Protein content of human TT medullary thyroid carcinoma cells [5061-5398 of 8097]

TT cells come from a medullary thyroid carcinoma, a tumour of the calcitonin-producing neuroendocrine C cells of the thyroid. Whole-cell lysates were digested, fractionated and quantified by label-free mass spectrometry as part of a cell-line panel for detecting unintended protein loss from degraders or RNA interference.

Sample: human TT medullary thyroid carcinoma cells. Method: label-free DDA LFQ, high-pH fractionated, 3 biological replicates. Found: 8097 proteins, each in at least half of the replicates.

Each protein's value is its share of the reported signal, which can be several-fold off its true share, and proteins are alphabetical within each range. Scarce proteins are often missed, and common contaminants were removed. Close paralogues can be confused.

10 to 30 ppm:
* ACADS
* ADCK1
* ADISSP
* AGAP1
* AGTRAP
* AKT1S1
* AKT3
* ALG13
* ALG3
* ANAPC2
* ANKRD46
* AP3M2
* ARHGEF5
* ARID4A
* ARIH2
* ARK2N
* ATP7A
* B3GNT3
* B4GALNT1
* BBX
* BCHE
* BCL2L1
* BET1L
* BLOC1S5
* BLTP3B
* BRD9
* C5orf22
* C7orf25
* C9orf78
* CADPS
* CASTOR2
* CCM2
* CEND1
* CHAC2
* CHD6
* CIAO2A
* CLSTN3
* CMTM4
* COMMD5
* CSGALNACT2
* CXXC1
* CYB561
* CYBA
* D2HGDH
* DCLK2
* DCTD
* DDO
* DENND10/DENND10P1
* DERL2
* DHX34
* DIP2A
* DPY19L1
* EIF4E2
* ELAVL3
* ELF2
* EMC7
* ENTPD4
* ESRP2
* ESS2
* FAM174B
* FAM210A
* FAM98C
* FBXL15
* FDX2
* FLCN
* FOXP1
* FOXP4
* FOXRED2
* GEMIN2
* GGA3
* GLT8D1
* GNA12
* GPC4
* GPN1
* HCN1
* HDDC2
* HERC1
* HUS1
* IFT25
* IFT27
* IMPACT
* INPP5K
* ISCA1
* KANSL1
* KCMF1
* KCTD21
* KDF1
* KHDC4
* KLHL41
* LCOR
* LENG1
* LIMS1
* LMBRD1
* LMTK2
* LRP6
* MAGED1
* MAP4K3
* MAST2
* MAU2
* MBP
* MCUR1
* MED20
* METTL9
* MLST8
* MPDZ
* MRPS21
* MT-ND4
* MTMR9
* MYD88
* N4BP1
* NADSYN1
* NDUFB7
* NFYC
* NHLRC3
* NID1
* NISCH
* NME7
* NOL9
* NPDC1
* NPTX1
* NRF1
* NSL1
* NT5DC2
* OARD1
* OBI1
* OSBPL10
* OSBPL9
* PARL
* PCDHB10
* PDCD2L
* PDRG1
* PISD
* PLA1A
* PLCB2
* PLSCR3
* PMF1
* POM121C
* POMK
* PRKD1
* PRPF18
* PRPF40B
* PTPN12
* PTPRJ
* Q6ZSR9 Uncharacterized protein FLJ45252
* R3HDM1
* RAD1
* RANBP6
* RAP1A
* RB1CC1
* RBCK1
* RBMXL1
* RD3
* RIOK1
* RMND1
* RNPC3
* RRP15
* RSRC2
* SCYL3
* SELENOF
* SETD2
* SGCD
* SH3BP5L
* SHROOM3
* SIRT3
* SLC20A1
* SLC25A19
* SLC25A42
* SLC38A1
* SLC41A3
* SMG5
* SNAP91
* SNUPN
* SPAG1
* SPPL2B
* SRSF12
* SRXN1
* STK25
* STMN3
* STX17
* SUSD5
* TAF10
* TAMM41
* TARBP1
* TAX1BP3
* TDRD3
* TEX10
* TGFB1
* TGFBRAP1
* THAP12
* THSD7A
* TMEM238
* TMEM63B
* TRIM23
* TRIM3
* TRIM32
* TRIOBP
* TRUB2
* TTC27
* TTK
* TXNDC11
* UBAP2
* UBE2E3
* UIMC1
* USP32
* USP48
* VPS26C
* VPS37A
* VPS37B
* WLS
* YIPF1
* ZGPAT
* ZNF280C
* ZNF516
* ZNF532

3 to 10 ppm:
* ABCB8
* ABLIM2
* ACBD6
* ANKRD28
* ANKRD50
* APBB1
* APPBP2
* ARFRP1
* ARL6
* ARL8B
* ASDURF
* ATXN3
* AURKA
* BET1
* BRSK2
* C18orf32
* CAPN7
* CBX6
* CCDC137
* CCDC9
* CDK18
* CEP290
* CEP44
* CLGN
* CMTM6
* CNNM2
* COX16
* CUL9
* DAGLA
* DGCR2
* DGKE
* DNAJB6
* EHD4
* ELF1
* EVL
* EZH2
* FAM32A
* FARS2
* FKRP
* FNBP1L
* GALNT14
* GALT
* GAMT
* GIGYF1
* HCN4
* HHATL
* HOXB5/HOXC5/HOXA6
* HPF1
* IDS
* IFI30
* KATNAL1
* KDM4A
* KDM6A
* LDHD
* LIN54
* LIN9
* MAGI1
* MAN1A1
* MAP7D2
* MARF1
* MIS12
* MMP16
* MORC3
* MRFAP1
* MTHFD2
* MTHFSD
* MTUS1
* NAA35
* NCOA1
* NHEJ1
* NHSL3
* NKAP
* NUB1
* OPLAH
* PARG
* PCGF1
* PDF
* PEX12
* PHACTR4
* PHF6
* PHKA2
* PPFIA3
* PRPF38B
* PSD3
* RAB33B
* RAP1GAP
* RAP2A
* RASSF5
* REEP3
* REPS2
* RNF220
* RRAS
* SCARB1
* SCD5
* SETD1A
* SFXN5
* SLC27A1
* SLC30A7
* SSH3
* ST7
* TAB2
* TBC1D13
* TBP/TBPL2
* TBX3
* TEFM
* TMEM128
* TMEM45B
* TMLHE
* TOMM40L
* TRMU
* TSC2
* TSC22D4
* UBE2R2
* USP16
* USP46
* VMA22
* WDR4
* YIPF5
* YTHDC2
* ZBTB20
* ZG16B
* ZNF385A
* ZNF451
* ZNF629